== Saccharomyces cerevisiae SEC9 Protein transport protein SEC9 ==

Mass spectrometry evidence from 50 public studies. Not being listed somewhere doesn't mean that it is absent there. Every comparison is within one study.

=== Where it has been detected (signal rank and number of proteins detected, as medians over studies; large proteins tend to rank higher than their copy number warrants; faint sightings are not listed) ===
- colonies [no. 960 of 2500 (1 study)]
- cultured cells [no. 1700 of 3600 (42 studies, middle half 1300 to 2100)]

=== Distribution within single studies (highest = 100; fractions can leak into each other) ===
- fractions of cultured cells: 30 kDa filter retentate 100, 50 kDa filter retentate 52, 100 kDa filter retentate 17

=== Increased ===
- tunicamycin (4 h) vs untreated, in rpn4 deletion cells — wild-type Saccharomyces cerevisiae cells grown in SCD medium — 1.6-fold (n=4)
- 8 mM DTT (2 h) vs untreated — whole-cell homogenate of Saccharomyces cerevisiae (strain SSY122) cells grown in SCD medium — 2.8-fold (n=3)
- prior heat shock vs no heat shock, 1 h glucose starvation — haploid Saccharomyces cerevisiae cells grown in SCD medium — 2.6-fold (n=4)

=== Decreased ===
- Zeocin vs untreated, in wild-type cells — chromatin fraction of alpha-factor G1-arrested Saccharomyces cerevisiae cells — 1.4-fold (n=3)

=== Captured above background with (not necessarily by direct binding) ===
- eGFP-Atg8 pull-down (wild-type Ede1) vs untagged control — anti-GFP pull-downs from rapamycin-treated Saccharomyces cerevisiae cells — 3-fold (n=4)
- eGFP-Atg8 pull-down (Ede1 AIM mutant) vs untagged control — anti-GFP pull-downs from rapamycin-treated Saccharomyces cerevisiae cells — 2.6-fold (n=4)
- eGFP-Atg8 pull-down vs untagged control — anti-GFP pull-downs from rapamycin-treated Saccharomyces cerevisiae cells — 2.7-fold (n=4)

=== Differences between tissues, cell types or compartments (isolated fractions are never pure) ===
- Rtn1-isolated ER membranes vs whole cell lysate — Saccharomyces cerevisiae cells expressing Rtn1 bait grown in SCD complete medium — 2.1-fold higher (n=3)

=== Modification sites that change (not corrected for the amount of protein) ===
- S190 phosphorylation (P40357): PKA inhibitor vs untreated, in exponential growth — Saccharomyces cerevisiae cells grown in SD medium — 2.2-fold higher (n=3)
- S190 phosphorylation (P40357): 8 days of starvation vs exponential growth, both untreated — Saccharomyces cerevisiae cells grown in SD medium — 2.6-fold higher (n=3)
- S190 phosphorylation (P40357): heat shock vs exponential growth, both untreated — Saccharomyces cerevisiae cells grown in SD medium — 3.1-fold higher (n=3)
- S190 phosphorylation (P40357): starvation vs exponential growth — Saccharomyces cerevisiae BY4741 cells — 2.4-fold higher (n=2)
- S192 phosphorylation (P40357): 8 days of starvation vs exponential growth, both untreated — Saccharomyces cerevisiae cells grown in SD medium — 4.7-fold higher (n=3)
- S192 phosphorylation (P40357): heat shock vs exponential growth, both untreated — Saccharomyces cerevisiae cells grown in SD medium — 3.3-fold higher (n=3)
- S192 phosphorylation (P40357): starvation vs exponential growth — Saccharomyces cerevisiae BY4741 cells — 12-fold higher (n=2)
- S210 phosphorylation (P40357): nitrogen starvation vs exponential growth, wild type — Saccharomyces cerevisiae wild-type cells grown in synthetic dextrose complete medium — 1.7-fold higher (n=6)
- S213 phosphorylation (P40357): starvation vs exponential growth — Saccharomyces cerevisiae BY4741 cells — 2.3-fold higher (n=2)
- S273 phosphorylation (P40357): PKA inhibitor vs untreated, in exponential growth — Saccharomyces cerevisiae cells grown in SD medium — 2.6-fold higher (n=3)
- S315 phosphorylation (P40357): nocodazole mitotic arrest (90 min) vs early S-phase (30 min) after release from G1 — W303 Saccharomyces cerevisiae cells synchronized in G1 with alpha factor and released — 1.4-fold lower (n=3)
- S315 phosphorylation (P40357): 8 days of starvation vs exponential growth, both untreated — Saccharomyces cerevisiae cells grown in SD medium — quantified only in day 8 untreated (n=3)
- S315 phosphorylation (P40357): nitrogen starvation vs exponential growth, wild type — Saccharomyces cerevisiae wild-type cells grown in synthetic dextrose complete medium — 1.7-fold higher (n=6)
- S315 phosphorylation (P40357): starvation vs exponential growth — Saccharomyces cerevisiae BY4741 cells — 3.2-fold higher (n=2)
- S338 phosphorylation (P40357): nitrogen starvation vs exponential growth, wild type — Saccharomyces cerevisiae wild-type cells grown in synthetic dextrose complete medium — 3.5-fold higher (n=6)
- S359 phosphorylation (P40357): starvation vs exponential growth — Saccharomyces cerevisiae BY4741 cells — 2.8-fold higher (n=2)
- S439 phosphorylation (P40357): nitrogen starvation vs exponential growth, wild type — Saccharomyces cerevisiae wild-type cells grown in synthetic dextrose complete medium — 1.6-fold higher (n=6)
- S443 phosphorylation (P40357): nitrogen starvation vs exponential growth, wild type — Saccharomyces cerevisiae wild-type cells grown in synthetic dextrose complete medium — 1.6-fold lower (n=6)
- S546 phosphorylation (P40357): nitrogen starvation vs exponential growth, wild type — Saccharomyces cerevisiae wild-type cells grown in synthetic dextrose complete medium — 2-fold lower (n=6)
- S79 phosphorylation (P40357): rim15 deletion vs wild type, both treated with rapamycin for 1 h — Saccharomyces cerevisiae cells grown in synthetic dextrose complete medium — 2.3-fold higher (n=3)
- T193 phosphorylation (P40357): rim15 deletion vs wild type, both treated with rapamycin for 1 h — Saccharomyces cerevisiae cells grown in synthetic dextrose complete medium — 2.2-fold higher (n=3)
- T193 phosphorylation (P40357): PKA inhibitor vs untreated, in exponential growth — Saccharomyces cerevisiae cells grown in SD medium — 2.7-fold higher (n=3)
- T193 phosphorylation (P40357): heat shock vs exponential growth, both untreated — Saccharomyces cerevisiae cells grown in SD medium — 3.4-fold higher (n=3)
- T209 phosphorylation (P40357): nitrogen starvation vs exponential growth, wild type — Saccharomyces cerevisiae wild-type cells grown in synthetic dextrose complete medium — 1.5-fold higher (n=6)
- T355 phosphorylation (P40357): nitrogen starvation vs exponential growth, wild type — Saccharomyces cerevisiae wild-type cells grown in synthetic dextrose complete medium — 1.9-fold higher (n=6)
- T539 phosphorylation (P40357): starvation vs exponential growth — Saccharomyces cerevisiae BY4741 cells — 2.8-fold higher (n=2)